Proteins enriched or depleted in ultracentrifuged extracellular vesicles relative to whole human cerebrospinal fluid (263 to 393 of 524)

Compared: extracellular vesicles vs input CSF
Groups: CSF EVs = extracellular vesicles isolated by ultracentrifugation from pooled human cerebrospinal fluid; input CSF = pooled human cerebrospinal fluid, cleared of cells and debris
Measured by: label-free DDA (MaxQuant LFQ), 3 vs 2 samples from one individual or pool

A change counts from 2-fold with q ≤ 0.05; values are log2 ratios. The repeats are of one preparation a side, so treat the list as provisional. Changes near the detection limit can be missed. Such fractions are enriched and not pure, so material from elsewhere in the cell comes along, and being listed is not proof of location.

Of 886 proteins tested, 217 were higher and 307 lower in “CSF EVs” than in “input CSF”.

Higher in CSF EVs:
{"gene_name": "SNED1", "protein": "Sushi, nidogen and EGF-like domain-containing protein 1", "log2_ratio": "+2.4", "replicates_agreeing": "3/3", "q": "2e-05"}
{"gene_name": "HSPA8", "protein": "Heat shock cognate 71 kDa protein", "log2_ratio": "+2.4", "replicates_agreeing": "3/3", "q": 0.0008}
{"gene_name": "LAMB1", "protein": "Laminin subunit beta-1", "log2_ratio": "+2.3", "replicates_agreeing": "3/3", "q": "2e-06"}
{"gene_name": "LTBP4", "protein": "Latent-transforming growth factor beta-binding protein 4", "log2_ratio": "+2.3", "replicates_agreeing": "3/3", "q": 0.0005}
{"gene_name": "ST8SIA5", "protein": "Alpha-2,8-sialyltransferase 8E", "log2_ratio": "+2.3", "replicates_agreeing": "3/3", "q": 0.0009}
{"gene_name": "H4C1", "protein": "Histone H4", "log2_ratio": "+2.3", "replicates_agreeing": "3/3", "q": "1e-05"}
{"gene_name": "GALNT15", "protein": "Polypeptide N-acetylgalactosaminyltransferase 15", "log2_ratio": "+2.3", "replicates_agreeing": "3/3", "q": 0.0007}
{"gene_name": "FBLN7", "protein": "Fibulin-7", "log2_ratio": "+2.2", "replicates_agreeing": "3/3", "q": "5e-06"}
{"gene_name": "VCAN", "protein": "Versican core protein", "log2_ratio": "+2.2", "replicates_agreeing": "3/3", "q": "2e-06"}
{"gene_name": "BSG", "protein": "Basigin", "log2_ratio": "+2.2", "replicates_agreeing": "3/3", "q": "4e-06"}
{"gene_name": "CPAMD8", "protein": "C3 and PZP-like alpha-2-macroglobulin domain-containing protein 8", "log2_ratio": "+2.1", "replicates_agreeing": "3/3", "q": 0.0005}
{"gene_name": "MATN2", "protein": "Matrilin-2", "log2_ratio": "+2.1", "replicates_agreeing": "3/3", "q": 0.0006}
{"gene_name": "ENPP6", "protein": "Glycerophosphocholine cholinephosphodiesterase ENPP6", "log2_ratio": "+2.1", "replicates_agreeing": "3/3", "q": "2e-05"}
{"gene_name": "APOL1", "protein": "Apolipoprotein L1", "log2_ratio": "+2.1", "replicates_agreeing": "3/3", "q": "7e-05"}
{"gene_name": "FBLN5", "protein": "Fibulin-5", "log2_ratio": "+2.1", "replicates_agreeing": "3/3", "q": 0.0004}
{"gene_name": "HPR", "protein": "Haptoglobin-related protein", "log2_ratio": "+2.1", "replicates_agreeing": "3/3", "q": "4e-05"}
{"gene_name": "PLOD1", "protein": "Procollagen-lysine,2-oxoglutarate 5-dioxygenase 1", "log2_ratio": "+2.0", "replicates_agreeing": "3/3", "q": "8e-06"}
{"gene_name": "GASK1B", "protein": "Golgi-associated kinase 1B", "log2_ratio": "+2.0", "replicates_agreeing": "3/3", "q": "7e-05"}
{"gene_name": "H3-3A", "protein": "Histone H3.3", "log2_ratio": "+2.0", "replicates_agreeing": "3/3", "q": 0.0003}
{"gene_name": "MGAT2", "protein": "Alpha-1,6-mannosyl-glycoprotein 2-beta-N-acetylglucosaminyltransferase", "log2_ratio": "+2.0", "replicates_agreeing": "3/3", "q": "4e-05"}
{"gene_name": "C8B", "protein": "Complement component C8 beta chain", "log2_ratio": "+2.0", "replicates_agreeing": "3/3", "q": "5e-06"}
{"gene_name": "FGA", "protein": "Fibrinogen alpha chain", "log2_ratio": "+2.0", "replicates_agreeing": "3/3", "q": "5e-06"}
{"gene_name": "CRABP1", "protein": "Cellular retinoic acid-binding protein 1", "log2_ratio": "+2.0", "replicates_agreeing": "3/3", "q": 0.002}
{"gene_name": "APCS", "protein": "Serum amyloid P-component", "log2_ratio": "+2.0", "replicates_agreeing": "3/3", "q": "1e-05"}
{"gene_name": "SERPINA10", "protein": "Protein Z-dependent protease inhibitor", "log2_ratio": "+2.0", "replicates_agreeing": "3/3", "q": "2e-05"}
{"gene_name": "CBR1", "protein": "Carbonyl reductase [NADPH] 1", "log2_ratio": "+1.9", "replicates_agreeing": "3/3", "q": "3e-05"}
{"gene_name": "NID2", "protein": "Nidogen-2", "log2_ratio": "+1.9", "replicates_agreeing": "3/3", "q": "4e-06"}
{"gene_name": "METRNL", "protein": "Meteorin-like protein", "log2_ratio": "+1.8", "replicates_agreeing": "3/3", "q": 0.007}
{"gene_name": "NID1", "protein": "Nidogen-1", "log2_ratio": "+1.8", "replicates_agreeing": "3/3", "q": 0.009}
{"gene_name": "MSN", "protein": "Moesin", "log2_ratio": "+1.8", "replicates_agreeing": "3/3", "q": 0.0007}
{"gene_name": "NDRG4", "protein": "Protein NDRG4", "log2_ratio": "+1.8", "replicates_agreeing": "3/3", "q": "4e-05"}
{"gene_name": "PLOD3", "protein": "Multifunctional procollagen lysine hydroxylase and glycosyltransferase LH3", "log2_ratio": "+1.8", "replicates_agreeing": "3/3", "q": 0.0005}
{"gene_name": "SERPIND1", "protein": "Heparin cofactor 2", "log2_ratio": "+1.8", "replicates_agreeing": "3/3", "q": 0.003}
{"gene_name": "CTSF", "protein": "Cathepsin F", "log2_ratio": "+1.8", "replicates_agreeing": "3/3", "q": "7e-06"}
{"gene_name": "SULF2", "protein": "Extracellular sulfatase Sulf-2", "log2_ratio": "+1.7", "replicates_agreeing": "3/3", "q": 0.01}
{"gene_name": "CTSA", "protein": "Lysosomal protective protein", "log2_ratio": "+1.7", "replicates_agreeing": "3/3", "q": 0.0001}
{"gene_name": "TNFSF12/TNFSF13", "protein": "Tumor necrosis factor ligand superfamily member 12", "log2_ratio": "+1.7", "replicates_agreeing": "3/3", "q": 0.0003}
{"gene_name": "GAA", "protein": "Lysosomal alpha-glucosidase", "log2_ratio": "+1.7", "replicates_agreeing": "3/3", "q": "2e-05"}
{"gene_name": "BGN", "protein": "Biglycan", "log2_ratio": "+1.7", "replicates_agreeing": "3/3", "q": "6e-05"}
{"gene_name": "B3GNT9", "protein": "UDP-GlcNAc:betaGal beta-1,3-N-acetylglucosaminyltransferase 9", "log2_ratio": "+1.7", "replicates_agreeing": "3/3", "q": "5e-05"}
{"gene_name": "H1-2/H1-4/H1-3", "protein": "Histone H1.2", "log2_ratio": "+1.7", "replicates_agreeing": "3/3", "q": 0.0009}
{"gene_name": "RELN", "protein": "Reelin", "log2_ratio": "+1.7", "replicates_agreeing": "3/3", "q": "4e-06"}
{"gene_name": "FAT2", "protein": "Protocadherin Fat 2", "log2_ratio": "+1.6", "replicates_agreeing": "3/3", "q": 0.002}
{"gene_name": "GRIA4", "protein": "Glutamate receptor 4", "log2_ratio": "+1.6", "replicates_agreeing": "3/3", "q": "3e-05"}
{"gene_name": "GSTM3", "protein": "Glutathione S-transferase Mu 3", "log2_ratio": "+1.6", "replicates_agreeing": "3/3", "q": 0.0006}
{"gene_name": "COL12A1", "protein": "Collagen alpha-1(XII) chain", "log2_ratio": "+1.6", "replicates_agreeing": "3/3", "q": "9e-05"}
{"gene_name": "ITM2B", "protein": "Integral membrane protein 2B", "log2_ratio": "+1.6", "replicates_agreeing": "3/3", "q": "7e-05"}
{"gene_name": "CEL", "protein": "Bile salt-activated lipase", "log2_ratio": "+1.6", "replicates_agreeing": "3/3", "q": 0.003}
{"gene_name": "UBA52/RPS27A/UBB/…", "protein": "Ubiquitin-ribosomal protein eL40 fusion protein", "log2_ratio": "+1.6", "replicates_agreeing": "3/3", "q": 0.0008}
{"gene_name": "THBS4", "protein": "Thrombospondin-4", "log2_ratio": "+1.6", "replicates_agreeing": "3/3", "q": "8e-06"}
{"gene_name": "BCHE", "protein": "Cholinesterase", "log2_ratio": "+1.5", "replicates_agreeing": "3/3", "q": "2e-05"}
{"gene_name": "DNAJC3", "protein": "DnaJ homolog subfamily C member 3", "log2_ratio": "+1.5", "replicates_agreeing": "3/3", "q": 0.0002}
{"gene_name": "EFEMP1", "protein": "EGF-containing fibulin-like extracellular matrix protein 1", "log2_ratio": "+1.5", "replicates_agreeing": "3/3", "q": 0.003}
{"gene_name": "S100A6", "protein": "Protein S100-A6", "log2_ratio": "+1.5", "replicates_agreeing": "3/3", "q": 0.0007}
{"gene_name": "CHID1", "protein": "Chitinase domain-containing protein 1", "log2_ratio": "+1.5", "replicates_agreeing": "3/3", "q": 0.0003}
{"gene_name": "CHRDL1", "protein": "Chordin-like protein 1", "log2_ratio": "+1.5", "replicates_agreeing": "3/3", "q": 0.0001}
{"gene_name": "SEMA3B", "protein": "Semaphorin-3B", "log2_ratio": "+1.5", "replicates_agreeing": "3/3", "q": "3e-05"}
{"gene_name": "AGRN", "protein": "Agrin", "log2_ratio": "+1.5", "replicates_agreeing": "3/3", "q": "3e-05"}
{"gene_name": "POMGNT1", "protein": "Protein O-linked-mannose beta-1,2-N-acetylglucosaminyltransferase 1", "log2_ratio": "+1.5", "replicates_agreeing": "3/3", "q": "1e-05"}
{"gene_name": "SELENOF", "protein": "Selenoprotein F", "log2_ratio": "+1.4", "replicates_agreeing": "3/3", "q": 0.002}
{"gene_name": "CFP", "protein": "Properdin", "log2_ratio": "+1.4", "replicates_agreeing": "3/3", "q": 0.008}
{"gene_name": "COL1A2", "protein": "Collagen alpha-2(I) chain", "log2_ratio": "+1.4", "replicates_agreeing": "3/3", "q": 0.002}
{"gene_name": "QPCT", "protein": "Glutaminyl-peptide cyclotransferase", "log2_ratio": "+1.4", "replicates_agreeing": "3/3", "q": 0.0002}
{"gene_name": "COL4A1", "protein": "Collagen alpha-1(IV) chain", "log2_ratio": "+1.4", "replicates_agreeing": "3/3", "q": 0.0005}
{"gene_name": "ITIH5", "protein": "Inter-alpha-trypsin inhibitor heavy chain H5", "log2_ratio": "+1.4", "replicates_agreeing": "3/3", "q": 0.006}

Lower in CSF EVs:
{"symbol": "GC", "description": "Vitamin D-binding protein", "log2_ratio": -2.1, "replicates_agreeing": "3/3", "q": "3e-06"}
{"symbol": "ALCAM", "description": "CD166 antigen", "log2_ratio": -2.1, "replicates_agreeing": "3/3", "q": "3e-06"}
{"symbol": "CSF1R", "description": "Macrophage colony-stimulating factor 1 receptor", "log2_ratio": -2.1, "replicates_agreeing": "3/3", "q": "1e-05"}
{"symbol": "SERPINF1", "description": "Pigment epithelium-derived factor", "log2_ratio": -2.1, "replicates_agreeing": "3/3", "q": "2e-06"}
{"symbol": "A1BG", "description": "Alpha-1B-glycoprotein", "log2_ratio": -2.1, "replicates_agreeing": "3/3", "q": "3e-06"}
{"symbol": "LY6H", "description": "Lymphocyte antigen 6H", "log2_ratio": -2.1, "replicates_agreeing": "3/3", "q": "6e-05"}
{"symbol": "CADM3", "description": "Cell adhesion molecule 3", "log2_ratio": -2.1, "replicates_agreeing": "3/3", "q": 0.0002}
{"symbol": "ORM1", "description": "Alpha-1-acid glycoprotein 1", "log2_ratio": -2.1, "replicates_agreeing": "3/3", "q": "2e-06"}
{"symbol": "HPX", "description": "Hemopexin", "log2_ratio": -2.1, "replicates_agreeing": "3/3", "q": "2e-06"}
{"symbol": "CSF1", "description": "Macrophage colony-stimulating factor 1", "log2_ratio": -2.1, "replicates_agreeing": "3/3", "q": "1e-05"}
{"symbol": "NUCB2", "description": "Nucleobindin-2", "log2_ratio": -2.1, "replicates_agreeing": "2/2", "q": 0.0005}
{"symbol": "SEMA6D", "description": "Semaphorin-6D", "log2_ratio": -2.0, "replicates_agreeing": "3/3", "q": "4e-05"}
{"symbol": "OPCML", "description": "Opioid-binding protein/cell adhesion molecule", "log2_ratio": -2.0, "replicates_agreeing": "3/3", "q": "1e-05"}
{"symbol": "MSLN", "description": "Mesothelin", "log2_ratio": -2.0, "replicates_agreeing": "2/2", "q": 0.0002}
{"symbol": "SERPINA1", "description": "Alpha-1-antitrypsin", "log2_ratio": -2.0, "replicates_agreeing": "3/3", "q": "3e-06"}
{"symbol": "CFD", "description": "Complement factor D", "log2_ratio": -2.0, "replicates_agreeing": "3/3", "q": "4e-06"}
{"symbol": "PCSK1N", "description": "ProSAAS", "log2_ratio": -2.0, "replicates_agreeing": "3/3", "q": "5e-05"}
{"symbol": "PTGDS", "description": "Prostaglandin-H2 D-isomerase", "log2_ratio": -2.0, "replicates_agreeing": "3/3", "q": 0.003}
{"symbol": "CADM2", "description": "Cell adhesion molecule 2", "log2_ratio": -2.0, "replicates_agreeing": "3/3", "q": 0.0001}
{"symbol": "APP", "description": "Amyloid-beta precursor protein", "log2_ratio": -2.0, "replicates_agreeing": "3/3", "q": "2e-05"}
{"symbol": "DAG1", "description": "Dystroglycan 1", "log2_ratio": -2.0, "replicates_agreeing": "3/3", "q": "3e-06"}
{"symbol": "PODXL2", "description": "Podocalyxin-like protein 2", "log2_ratio": -2.0, "replicates_agreeing": "3/3", "q": "4e-05"}
{"symbol": "CCN3", "description": "CCN family member 3", "log2_ratio": -2.0, "replicates_agreeing": "3/3", "q": "2e-05"}
{"symbol": "LAMP2", "description": "Lysosome-associated membrane glycoprotein 2", "log2_ratio": -2.0, "replicates_agreeing": "3/3", "q": "4e-05"}
{"symbol": "PRKCSH", "description": "Glucosidase 2 subunit beta", "log2_ratio": -2.0, "replicates_agreeing": "3/3", "q": "6e-05"}
{"symbol": "RCN2", "description": "Reticulocalbin-2", "log2_ratio": -1.9, "replicates_agreeing": "3/3", "q": 0.0002}
{"symbol": "PSAP", "description": "Prosaposin", "log2_ratio": -1.9, "replicates_agreeing": "3/3", "q": "6e-06"}
{"symbol": "ENPP5", "description": "Ectonucleotide pyrophosphatase/phosphodiesterase family member 5", "log2_ratio": -1.9, "replicates_agreeing": "3/3", "q": "3e-05"}
{"symbol": "CYCS", "description": "Cytochrome c", "log2_ratio": -1.9, "replicates_agreeing": "3/3", "q": "2e-05"}
{"symbol": "SPARC", "description": "SPARC", "log2_ratio": -1.9, "replicates_agreeing": "3/3", "q": "3e-06"}
{"symbol": "GGH", "description": "Gamma-glutamyl hydrolase", "log2_ratio": -1.9, "replicates_agreeing": "3/3", "q": "8e-06"}
{"symbol": "CNTN3", "description": "Contactin-3", "log2_ratio": -1.9, "replicates_agreeing": "3/3", "q": 0.0005}
{"symbol": "LMAN2", "description": "Vesicular integral-membrane protein VIP36", "log2_ratio": -1.9, "replicates_agreeing": "3/3", "q": "4e-06"}
{"symbol": "CHAD", "description": "Chondroadherin", "log2_ratio": -1.9, "replicates_agreeing": "2/2", "q": 0.0005}
{"symbol": "SEMA6A", "description": "Semaphorin-6A", "log2_ratio": -1.9, "replicates_agreeing": "3/3", "q": 0.001}
{"symbol": "SLITRK3", "description": "SLIT and NTRK-like protein 3", "log2_ratio": -1.9, "replicates_agreeing": "3/3", "q": 0.0001}
{"symbol": "NTRK2", "description": "BDNF/NT-3 growth factors receptor", "log2_ratio": -1.9, "replicates_agreeing": "3/3", "q": "3e-05"}
{"symbol": "SIGLEC14/SIGLEC5", "description": "Sialic acid-binding Ig-like lectin 14", "log2_ratio": -1.9, "replicates_agreeing": "3/3", "q": 0.0002}
{"symbol": "GAP43", "description": "Neuromodulin", "log2_ratio": -1.9, "replicates_agreeing": "3/3", "q": 0.0006}
{"symbol": "NPTXR", "description": "Neuronal pentraxin receptor", "log2_ratio": -1.8, "replicates_agreeing": "3/3", "q": "1e-05"}
{"symbol": "LAMP1", "description": "Lysosome-associated membrane glycoprotein 1", "log2_ratio": -1.8, "replicates_agreeing": "3/3", "q": 0.002}
{"symbol": "NCAM1", "description": "Neural cell adhesion molecule 1", "log2_ratio": -1.8, "replicates_agreeing": "3/3", "q": "5e-06"}
{"symbol": "NXPH1", "description": "Neurexophilin-1", "log2_ratio": -1.8, "replicates_agreeing": "3/3", "q": 0.01}
{"symbol": "APLP1", "description": "Amyloid beta precursor like protein 1", "log2_ratio": -1.8, "replicates_agreeing": "3/3", "q": "1e-05"}
{"symbol": "APOH", "description": "Beta-2-glycoprotein 1", "log2_ratio": -1.8, "replicates_agreeing": "3/3", "q": "6e-06"}
{"symbol": "IGFBP7", "description": "Insulin-like growth factor-binding protein 7", "log2_ratio": -1.8, "replicates_agreeing": "3/3", "q": "4e-05"}
{"symbol": "CUTA", "description": "Protein CutA", "log2_ratio": -1.8, "replicates_agreeing": "3/3", "q": "7e-05"}
{"symbol": "NPTX1", "description": "Neuronal pentraxin-1", "log2_ratio": -1.8, "replicates_agreeing": "3/3", "q": "3e-05"}
{"symbol": "AXL", "description": "Tyrosine-protein kinase receptor UFO", "log2_ratio": -1.7, "replicates_agreeing": "2/2", "q": 0.002}
{"symbol": "VSTM2A", "description": "V-set and transmembrane domain-containing protein 2A", "log2_ratio": -1.7, "replicates_agreeing": "3/3", "q": 0.005}
{"symbol": "MCAM", "description": "Cell surface glycoprotein MUC18", "log2_ratio": -1.7, "replicates_agreeing": "3/3", "q": "2e-05"}
{"symbol": "SERPINC1", "description": "Antithrombin-III", "log2_ratio": -1.7, "replicates_agreeing": "3/3", "q": "6e-06"}
{"symbol": "HYOU1", "description": "Hypoxia up-regulated protein 1", "log2_ratio": -1.7, "replicates_agreeing": "3/3", "q": "4e-05"}
{"symbol": "NECTIN1", "description": "Nectin-1", "log2_ratio": -1.7, "replicates_agreeing": "3/3", "q": 0.0001}
{"symbol": "CFHR2", "description": "Complement factor H-related protein 2", "log2_ratio": -1.7, "replicates_agreeing": "3/3", "q": "6e-05"}
{"symbol": "AFM", "description": "Afamin", "log2_ratio": -1.7, "replicates_agreeing": "3/3", "q": "6e-06"}
{"symbol": "COL21A1", "description": "Collagen alpha-1(XXI) chain", "log2_ratio": -1.7, "replicates_agreeing": "2/2", "q": 0.001}
{"symbol": "GFRA2", "description": "GDNF family receptor alpha-2", "log2_ratio": -1.7, "replicates_agreeing": "3/3", "q": 0.0002}
{"symbol": "NPTX2", "description": "Neuronal pentraxin-2", "log2_ratio": -1.7, "replicates_agreeing": "3/3", "q": "8e-05"}
{"symbol": "SEZ6L", "description": "Seizure 6-like protein", "log2_ratio": -1.7, "replicates_agreeing": "3/3", "q": "9e-05"}
{"symbol": "ADGRB2", "description": "Adhesion G protein-coupled receptor B2", "log2_ratio": -1.7, "replicates_agreeing": "3/3", "q": "2e-05"}
{"symbol": "ICOSLG", "description": "ICOS ligand", "log2_ratio": -1.7, "replicates_agreeing": "3/3", "q": 0.004}
{"symbol": "CELSR2", "description": "Cadherin EGF LAG seven-pass G-type receptor 2", "log2_ratio": -1.7, "replicates_agreeing": "3/3", "q": 0.0005}
{"symbol": "ADAMTS1", "description": "A disintegrin and metalloproteinase with thrombospondin motifs 1", "log2_ratio": -1.7, "replicates_agreeing": "3/3", "q": "3e-05"}
{"symbol": "SEZ6L2", "description": "Seizure 6-like protein 2", "log2_ratio": -1.6, "replicates_agreeing": "3/3", "q": "1e-05"}
{"symbol": "LMAN1", "description": "Protein ERGIC-53", "log2_ratio": -1.6, "replicates_agreeing": "3/3", "q": "7e-05"}